## Small molecules in a culture extract of a soil Bacillus simplex isolate

A Bacillus simplex strain isolated from soil in Wisconsin was grown in a small liquid culture. The culture was extracted into methanol by solid-phase extraction and analysed by LC-MS/MS. Compounds were identified by matching fragment spectra against spectral libraries.

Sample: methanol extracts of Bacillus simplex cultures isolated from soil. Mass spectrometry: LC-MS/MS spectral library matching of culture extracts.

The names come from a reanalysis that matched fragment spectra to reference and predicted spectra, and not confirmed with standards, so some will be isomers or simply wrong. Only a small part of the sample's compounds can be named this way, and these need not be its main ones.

• cyclo(Tyr-Pro)
• Indole-3-acetaldehyde
• Lumichrome
• Trp-C8:0

The matches include the diketopiperazine cyclo(Tyr-Pro) and indole-3-acetaldehyde, an intermediate on a tryptophan-dependent route to the auxin indole-3-acetic acid. Lumichrome is a breakdown product of riboflavin and can also arise in the medium. The extract contains spent medium as well as cell material.